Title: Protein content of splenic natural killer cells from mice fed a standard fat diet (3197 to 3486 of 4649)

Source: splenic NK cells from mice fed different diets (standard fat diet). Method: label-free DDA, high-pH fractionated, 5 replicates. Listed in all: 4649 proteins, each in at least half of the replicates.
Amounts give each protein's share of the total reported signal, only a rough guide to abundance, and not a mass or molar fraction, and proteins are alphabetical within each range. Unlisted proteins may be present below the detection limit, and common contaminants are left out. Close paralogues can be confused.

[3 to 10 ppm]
- Acap2
- Adam10
- Ahsa2
- Aldh7a1
- Anapc5
- Arfrp1
- Arl6ip6
- Armc1
- Arpc1a
- Asah1
- Atf7ip
- Atg5
- Atp5mf
- Atxn3
- Bcs1l
- Bnip2
- Brd9
- Bsg
- Bsn
- Ca5b
- Ccdc134
- Cct6b
- Cd247
- Cdc27
- Cenpc
- Cep350
- Cfl2
- Cgas
- Chrac1
- Cisd1
- Clasp1
- Clasrp
- Clec2d
- Cmc1
- Cmtm6
- Cog3
- Commd10
- Comt
- Cox5b
- Cpsf4
- Crk
- Ctbp2
- Cyp20a1
- Dab2ip
- Dapk3
- Dcaf8
- Dcp1b
- Dctn6
- Ddrgk1
- Ddt
- Ddx31
- Ddx54
- Dhps
- Diaph2
- Dip2b
- Dipk2a
- Dok1
- Dpp8
- Dtd1
- Dync1li2
- Dync2h1
- Dynlrb1
- Eef1e1
- Ehd3
- Emsy
- Ep300
- Ephx1
- Ercc3
- Ercc4
- Errfi1
- Ethe1
- Faf1
- Fcho1
- Fli1
- Fxn
- Fxr2
- Gabpb2
- Gar1
- Gcc2
- Gfm2
- Git1
- Gla
- Golga5
- Golga7
- Golm1
- Gpsm3
- Gramd1a
- Grwd1
- Gtf2e1
- Gzmc
- Hint2
- Hmg20a
- Htt
- Hvcn1
- Iba57
- Idnk
- Ilvbl
- Ing3
- Ints2
- Ipo4
- Isca2
- Itgav
- Itgb3
- Ivns1abp
- Jade2
- Kat8
- Kiaa2013
- Kif1b
- Kit
- Klc4
- Lig3
- Llgl1
- LRWD1
- Lsg1
- Lsm4
- Lsm5
- Lss
- Ltv1
- Luzp1
- Lypla1
- Lzic
- Maea
- Magt1
- Mapre3
- Mbd3
- Mcat
- Med14
- Med20
- Men1
- Mgat2
- Mios
- Mkln1
- Mpi
- Mrpl3
- Mrpl37
- Mrpl44
- Mrps2
- Mrps22
- Mrps23
- Mrps9
- Mrtfb
- Mtmr2
- Mtmr9
- Mtor
- Mvb12a
- Naa25
- Naa30
- Naxe
- Ncdn
- Ncoa2
- Ndufaf1
- Ndufb7
- Ndufs3
- Ndufs5
- Nfkbib
- Nfrkb
- Nfya
- Nmd3
- Nme3
- Noc2l
- Nol6
- Nol8
- Nol9
- Nsrp1
- Ntaq1
- Nudt14
- Nudt16l1
- Nup37
- Nup58
- Ogfod1
- Os9
- Osbpl2
- Pck2
- Pcyt1a
- Peak1
- Peds1
- Pfdn1
- Pfdn5
- Pias4
- Pik3c3
- Pik3cb
- Pik3r5
- Plbd2
- Polr1g
- Polr2i
- Pou2f1
- Ppm1d
- Ppp1r16b
- Ppp3cc
- Psmg3
- Ptk2
- Ptpn22
- Ptpn4
- Pus7l
- Pwp2
- Pygl
- Rab33b/Rab33a
- Rab9a
- Rabep1
- Raf1
- Rcbtb2
- Rcl1
- Rcn2
- Rdh14
- Relb
- Rexo4
- Rgs14
- Rida
- Rnaseh1
- Rnf169
- Rpf1
- Rpl7l1
- Rptor
- Rsl24d1
- Saal1
- Sacs
- Scamp2
- Sec24a
- Sec61b
- Sel1l
- Septin5
- Serpinc1
- Setd2
- Setd7
- Sf3b6
- Shoc2
- Skap1
- Slc16a1
- Slc28a2
- Slc35e1
- Slc7a5
- Snip1
- Snx9
- Sos2
- Spast
- Spryd4
- Srek1
- Stat2
- Stat5b
- Steep1
- Stk3
- Stk32c
- Stn1
- Stx18
- Tax1bp3
- Tbcd
- Tbcel
- Tex10
- Tgfbr2
- Tia1
- Tkfc
- Tmem165
- Tmf1
- Tox4
- Tprg1l
- Trappc9
- Trmt61a
- Tsc2
- Tsg101
- Ttc33
- Ttc5
- Tut7
- Txnip
- Txnl4a
- Ubap2
- Ube2v2
- Ube3c
- Ube4a
- Ubxn1
- Uprt
- Urb1
- Usf2
- Utp4
- Uvrag
- Vps26c
- Vps39
- Vps45
- Wbp2
- Wdfy1
- Wdr48
- Wdr55
- Wdr6
- Wdr77
- Xpnpep3
- Xpot
- Xrcc4
- Yju2
- Ythdf1
- Zfp36l2
- Znf740